== Gallus gallus NEK1 (Protein kinase domain-containing protein) ==

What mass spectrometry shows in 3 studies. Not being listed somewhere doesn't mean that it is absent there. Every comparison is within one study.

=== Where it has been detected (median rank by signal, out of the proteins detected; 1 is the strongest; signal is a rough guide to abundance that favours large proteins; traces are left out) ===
- midbrain	#2900 of 5800 (1 study)
- DT40 cells	#3900 of 6100 (1 study)

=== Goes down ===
- chondrogenic micromass cultures from chicken embryonic limb bud chondroprogenitor cells | day 15 vs day 1 of chondrogenic culture | 4x (n=3)
- chondrogenic micromass cultures from chicken embryonic limb bud chondroprogenitor cells | day 6 vs day 1 of chondrogenic culture | 1.9x (n=3)